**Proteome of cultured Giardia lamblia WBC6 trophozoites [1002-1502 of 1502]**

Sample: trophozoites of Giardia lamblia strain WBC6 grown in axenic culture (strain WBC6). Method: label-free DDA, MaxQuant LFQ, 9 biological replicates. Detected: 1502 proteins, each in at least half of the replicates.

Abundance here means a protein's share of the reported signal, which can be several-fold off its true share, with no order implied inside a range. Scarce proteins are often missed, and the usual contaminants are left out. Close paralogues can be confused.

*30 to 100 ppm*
- End-binding protein 1 (EB1)
- Intraflagellar transport protein 74/72 (GL50803_009750)
- GL50803_10038
- GL50803_102034
- GL50803_102710
- GL50803_11364
- GL50803_114210
- GL50803_11448
- GL50803_115052
- GL50803_11604
- GL50803_11740
- GL50803_13133
- GL50803_13360
- GL50803_137712
- GL50803_13981
- GL50803_14117
- Translation initiation inhibitor (GL50803_14299)
- GL50803_14345
- GL50803_14487
- GL50803_14702
- GL50803_15213
- GL50803_15270
- GL50803_15310
- GL50803_15535
- GL50803_15847
- GL50803_16013
- GL50803_16037
- GL50803_16220
- GL50803_16367
- GL50803_16575
- GL50803_16817
- GL50803_16839
- GL50803_16916
- GL50803_17110
- GL50803_17199
- GL50803_17347
- GL50803_22204
- GL50803_22454
- GL50803_2338
- GL50803_24009
- GL50803_24372
- GL50803_27887
- GL50803_33166
- GL50803_3582
- GL50803_4820
- GL50803_4883
- GL50803_4946
- GL50803_5012
- GL50803_5615
- GL50803_6081
- GL50803_6436
- GL50803_7242
- GL50803_7375
- GL50803_7950
- GL50803_8172
- GL50803_8377
- GL50803_8460
- GL50803_86444
- GL50803_86683
- GL50803_90402
- GL50803_9121
- GL50803_9276
- GL50803_9296
- GL50803_93275
- GL50803_9376
- GL50803_94287
- GL50803_94582
- GL50803_9489
- GL50803_9493
- GL50803_96264
- Alpha-18 giardin (GSB_10038)
- Transporter, MFS superfamily protein (GSB_112063)
- Serine/threonine protein kinase (GSB_11364)
- RIB43A family protein (GSB_11867)
- Ribosome biogenesis regulatory protein (GSB_11984)
- asparagine--tRNA ligase (GSB_14375)
- UBR-type domain-containing protein (GSB_150104)
- Metalloprotease, insulinase family protein (GSB_150110)
- Uncharacterized protein (GSB_150244)
- Ankyrin repeat protein (GSB_152307)
- Uncharacterized protein (GSB_152804)
- Chromosome segregation protein SMC (GSB_153908)
- Meiosis-specific nuclear structural protein 1 (GSB_16267)
- Centromere/microtubule binding protein cbf5 (GSB_16311)
- Growth-arrest specific micro-tubule binding protein GAS8 (GSB_16540)
- Uncharacterized protein (GSB_16729)
- ribose-phosphate diphosphokinase (GSB_21750)
- Uncharacterized protein (GSB_29796)
- EF-hand domain-containing protein (GSB_7207)
- V-type proton ATPase subunit C (GSB_87058)
- GSB_9505

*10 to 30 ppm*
- Tubulin gamma chain (GL50803_00114218)
- Intraflagellar transport protein 57 (GL50803_0014713)
- Intraflagellar transport protein 172 (GL50803_0017105)
- Intraflagellar transport protein 80 (GL50803_0017223)
- Intraflagellar transport protein 140 (GL50803_0017251)
- GL50803_10073
- GL50803_101168
- GL50803_10181
- GL50803_101918
- GL50803_10219
- GL50803_10232
- GL50803_102444
- GL50803_10324
- GL50803_103285
- GL50803_103810
- GL50803_104031
- GL50803_10422
- GL50803_10516
- GL50803_10840
- GL50803_10911
- GL50803_11214
- GL50803_112489
- GL50803_112811
- GL50803_113723
- GL50803_114497
- GL50803_11595
- GL50803_11599
- GL50803_11640
- GL50803_12063
- GL50803_12109
- GL50803_12218
- GL50803_12229
- GL50803_12945
- GL50803_13075
- GL50803_13215
- GL50803_13372
- GL50803_13412
- GL50803_13413
- GL50803_134442
- GL50803_13528
- GL50803_137740
- GL50803_13809
- GL50803_13825
- GL50803_1383
- GL50803_13890
- GL50803_13914
- GL50803_13921
- GL50803_14475
- GL50803_14519
- GL50803_14546
- GL50803_14581
- GL50803_14661
- GL50803_14745
- GL50803_14787
- GL50803_14796
- GL50803_14821
- GL50803_14872
- GL50803_14877
- GL50803_14934
- GL50803_15156
- GL50803_15334
- GL50803_15454
- GL50803_15472
- GL50803_15545
- GL50803_15581
- GL50803_15823
- GL50803_16067
- GL50803_16156
- GL50803_16227
- GL50803_16266
- GL50803_16267
- GL50803_16311
- GL50803_16326
- GL50803_16332
- GL50803_16390
- GL50803_16483
- GL50803_16498
- GL50803_16526
- GL50803_16543
- GL50803_16568
- GL50803_16612
- GL50803_16659
- GL50803_16679
- GL50803_16773
- GL50803_16894
- GL50803_16910
- GL50803_16929
- GL50803_16948
- GL50803_16957
- GL50803_16979
- GL50803_16993
- GL50803_17005
- GL50803_17037
- GL50803_17119
- GL50803_17198
- GL50803_17294
- GL50803_17402
- GL50803_17403
- GL50803_17406
- GL50803_17550
- GL50803_17561
- GL50803_17571
- GL50803_17577
- GL50803_17583
- GL50803_17587
- GL50803_17627
- GL50803_1979
- GL50803_2012
- GL50803_20551
- GL50803_21474
- GL50803_21750
- GL50803_22629
- GL50803_24485
- GL50803_24590
- GL50803_24979
- GL50803_26364
- GL50803_27059
- GL50803_27266
- GL50803_28379
- GL50803_28699
- GL50803_29119
- GL50803_29796
- GL50803_3098
- GL50803_3147
- GL50803_32312
- GL50803_32730
- GL50803_3313
- GL50803_33629
- GL50803_3367
- GL50803_3994
- GL50803_40390
- GL50803_40831
- GL50803_4149
- GL50803_42000
- GL50803_42357
- GL50803_4331
- GL50803_4627
- GL50803_4653
- GL50803_4977
- GL50803_5180
- GL50803_5603
- GL50803_5659
- GL50803_5768
- GL50803_5867
- GL50803_6120
- GL50803_6148
- GL50803_6334
- GL50803_6404
- GL50803_6679
- GL50803_6700
- GL50803_6709
- GL50803_6812
- GL50803_7035
- GL50803_7203
- GL50803_7296
- GL50803_7350
- GL50803_7474
- GL50803_7520
- GL50803_7662
- GL50803_7778
- GL50803_7909
- GL50803_7966
- GL50803_8048
- GL50803_8049
- GL50803_8058
- GL50803_8163
- GL50803_8227
- GL50803_8423
- GL50803_8429
- GL50803_8496
- GL50803_8589
- GL50803_8608
- GL50803_8627
- GL50803_87422
- GL50803_87628
- GL50803_8781
- GL50803_8789
- GL50803_88082
- GL50803_8842
- GL50803_88581
- GL50803_8903
- GL50803_8944
- GL50803_89828
- GL50803_9038
- GL50803_90434
- GL50803_9099
- GL50803_9173
- GL50803_92246
- GL50803_93002
- GL50803_93011
- GL50803_93736
- GL50803_94440
- GL50803_9485
- GL50803_9573
- GL50803_95787
- GL50803_96363
- GL50803_96818
- GL50803_9894
- GL50803_9916
- Uncharacterized protein (GSB_10568)
- Serine/threonine-protein phosphatase 2A activator (GSB_10612)
- ATPase involved in DNA repair/chromosome segregation (GSB_10836)
- Serine carboxypeptidase S28 (GSB_10843)
- Protein DPCD (GSB_11246)
- Uncharacterized protein (GSB_112893)
- Cell motility MEMO family protein (GSB_112932)
- 26S proteasome subunit, P45 family protein (GSB_113554)
- Long-chain-fatty-acid--CoA ligase (GSB_113892)
- Uncharacterized protein (GSB_114199)
- KRR1 small subunit processome component (GSB_12598)
- SEP domain-containing protein (GSB_12885)
- p-loop containing nucleoside triphosphate hydrolase superfamily protein (GSB_13478)
- Dynein light chain (GSB_13575)
- Uncharacterized protein (GSB_137746)
- HECT-type E3 ubiquitin transferase (GSB_137754)
- non-specific serine/threonine protein kinase (GSB_13921)
- ADP-ribosylation factor(Arf)/Arf-like (Arl) small GTPase (GSB_13930)
- DNA-directed RNA polymerases I, II, and III subunit RPABC5 (GSB_14413)
- Alpha-6 giardin (GSB_14551)
- Tubulin family protein (GSB_14748)
- 6-phosphogluconate dehydrogenase, decarboxylating (GSB_14759)
- Hydrolase haloacid dehalogenase family protein (GSB_14841)
- Chromosome segregation protein SMC (GSB_14963)
- Threonyl and alanyl tRNA synthetase second additional domain (GSB_150018)
- Uncharacterized protein (GSB_150227)
- Thioredoxin domain-containing protein (GSB_150270)
- Ankyrin repeat protein (GSB_150371)
- Kinesin-like protein (GSB_150416)
- RING-type domain-containing protein (GSB_150418)
- non-specific serine/threonine protein kinase (GSB_15049)
- Uncharacterized protein (GSB_150619)
- protein geranylgeranyltransferase type II (GSB_151240)
- Seryl-tRNA synthetase (GSB_151524)
- Trichohyalin (GSB_151733)
- UBX domain-containing protein (GSB_151762)
- Iron-sulfur cluster assembly protein (GSB_15196)
- Uncharacterized protein (GSB_152607)
- Uncharacterized protein (GSB_152807)
- 60 kDa chaperonin groel (GSB_153027)
- Hydroxyacylglutathione hydrolase (GSB_15305)
- Chromosome segregation protein SMC (GSB_153210)
- Pescadillo homolog (GSB_153724)
- Putative BRO1-like domain protein (GSB_154168)
- Protein Translation Initiation Factor 5 (IF-5) (GSB_15538)
- Uncharacterized protein (GSB_15546)
- Uncharacterized protein (GSB_16067)
- Uncharacterized protein (GSB_16068)
- Serine/threonine-protein kinase NEK (GSB_16272)
- ABC transporter family protein (GSB_16575)
- tyrosine--tRNA ligase (GSB_16612)
- Putative TPR repeat family protein (GSB_16660)
- Ankyrin repeat protein (GSB_16915)
- DNA topoisomerase 2 (GSB_16975)
- Cytochrome b5 domain-containing protein 1 (GSB_17116)
- Guanine nucleotide-binding protein-like 1 (GSB_17149)
- Centrosomal protein POC5 (GSB_17155)
- Radial spoke head protein 9 homolog (GSB_17278)
- LSU ribosomal protein, L18p/L5e family (GSB_17395)
- Chromosome segregation protein SMC (GSB_17536)
- non-specific serine/threonine protein kinase (GSB_17566)
- inositol-3-phosphate synthase (GSB_17579)
- Uncharacterized protein (GSB_1875)
- Uncharacterized protein (GSB_2012)
- Putative glutaredoxin family protein (GSB_2013)
- non-specific serine/threonine protein kinase (GSB_221692)
- L-serine dehydratase (GSB_24662)
- Proteasome subunit beta (GSB_27059)
- Uncharacterized protein (GSB_28699)
- UTP--glucose-1-phosphate uridylyltransferase (GSB_29307)
- Calcium-binding protein (GSB_2933)
- Uncharacterized protein (GSB_3158)
- Phosphoprotein phosphatase 2C, catalytic domain (GSB_32312)
- 5'-AMP-activated protein kinase, gamma-1 subunit (GSB_3414)
- Putative Mob1/phocein family protein (GSB_3417)
- Uncharacterized protein (GSB_3582)
- Ubiquitin fusion degradation protein 1 (GSB_3994)
- Uncharacterized protein (GSB_4018)
- Putative SBDS C-terminal domain protein (GSB_40521)
- Uncharacterized protein (GSB_41927)
- Uncharacterized protein (GSB_42377)
- ATP-dependent 26S proteasome regulatory subunit (GSB_4365)
- Serine/threonine protein kinase (GSB_4977)
- Putative eRF1 domain 1 protein (GSB_5892)
- t-SNARE coiled-coil homology domain-containing protein (GSB_5927)
- 60S ribosome subunit biogenesis protein NIP7 homolog (GSB_6177)
- Uncharacterized protein (GSB_7035)
- Ankyrin repeat protein (GSB_7268)
- Calcium binding motif EF-hand protein (GSB_7578)
- Putative WD-repeat family protein (GSB_7807)
- Ankyrin repeat protein (GSB_86855)
- Putative TPR repeat family protein (GSB_87202)
- Ubiquitin thioesterase OTU (GSB_88556)
- H-SHIPPO 1 (GSB_9148)
- Protein kinase (GSB_92741)
- Uncharacterized protein (GSB_92760)
- Protein transport protein SEC23 (GSB_9376)
- Putative Dpy-30 motif protein (GSB_95787)
- Pyruvate, phosphate dikinase (GSB_9909)

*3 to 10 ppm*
- GL50803_103891
- GL50803_11040
- GL50803_11100
- GL50803_112801
- GL50803_113023
- GL50803_113038
- GL50803_113319
- GL50803_113365
- GL50803_113456
- GL50803_114307
- GL50803_114498
- GL50803_12035
- GL50803_137695
- GL50803_14174
- GL50803_14241
- GL50803_14400
- GL50803_14730
- GL50803_14765
- GL50803_14999
- GL50803_15101
- GL50803_15339
- GL50803_15522
- GL50803_15573
- GL50803_16050
- GL50803_16054
- GL50803_16068
- GL50803_16264
- GL50803_16425
- GL50803_16550
- GL50803_16768
- GL50803_16893
- GL50803_16914
- GL50803_16954
- GL50803_17102
- GL50803_17109
- GL50803_17161
- GL50803_17298
- GL50803_17389
- GL50803_17413
- GL50803_221693
- GL50803_2323
- GL50803_2509
- GL50803_27364
- GL50803_30476
- GL50803_31309
- GL50803_31998
- GL50803_3760
- GL50803_3951
- GL50803_40014
- GL50803_40228
- GL50803_5272
- GL50803_5632
- GL50803_5749
- GL50803_5772
- GL50803_6007
- GL50803_6531
- GL50803_7233
- GL50803_7715
- GL50803_8260
- GL50803_8464
- GL50803_8928
- GL50803_8929
- GL50803_9060
- GL50803_91480
- GL50803_9174
- GL50803_9359
- GL50803_94322
- GL50803_94654
- GL50803_94762
- GL50803_95918
- GL50803_9612
- Chromosome segregation protein SMC (GSB_10027)
- Ankyrin repeat protein (GSB_102034)
- DUF676 domain-containing protein (GSB_14104)
- Ankyrin repeat protein (GSB_14133)
- N-acetyltransferase, GNAT family protein (GSB_14277)
- protein-tyrosine-phosphatase (GSB_14456)
- Leucine-rich repeat protein (GSB_14868)
- Uncharacterized protein (GSB_151114)
- Uncharacterized protein (GSB_151937)
- Translation initiation factor SUI1 family protein (GSB_152039)
- RNA helicase (GSB_152312)
- U3 small nucleolar RNA-associated protein 20 domain-containing protein (GSB_152549)
- Putative WD-repeat family protein (GSB_153185)
- Uncharacterized protein (GSB_15334)
- ATP-dependent (S)-NAD(P)H-hydrate dehydratase (GSB_154125)
- Acylamino-acid-releasing enzyme (GSB_15574)
- Uncharacterized protein (GSB_15918)
- U3 small nucleolar ribonucleoprotein IMP4 (GSB_16173)
- Cathepsin B-like cysteine proteinase (GSB_16468)
- ABC-type multidrug/protein/lipid transport system, ATPase component (GSB_17132)
- Ankyrin repeat protein (GSB_17608)
- Ankyrin repeat protein (GSB_21603)
- Uncharacterized protein (GSB_28526)
- Catenin family protein (GSB_33685)
- 16S rRNA m(5)C 967 methyltransferase (GSB_3985)
- Putative ankyrin repeat protein (GSB_40390)
- Intraflagellar transport protein 52 (GSB_40995)
- Uncharacterized protein (GSB_4337)
- Tubulin folding cofactor B (GSB_5374)
- Glycylpeptide N-tetradecanoyltransferase (GSB_5772)
- Chromosome segregation protein SMC (GSB_6377)
- Uncharacterized protein (GSB_7018)
- Ankyrin repeat protein (GSB_7021)
- Uncharacterized protein (GSB_7825)
- inorganic diphosphatase (GSB_8163)
- Dipeptidyl peptidase 1 (GSB_8741)
- Ankyrin repeat protein (GSB_8850)

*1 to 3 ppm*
- GL50803_17354
- GL50803_17362
- GL50803_9007
- Short chain dehydrogenase (GSB_150378)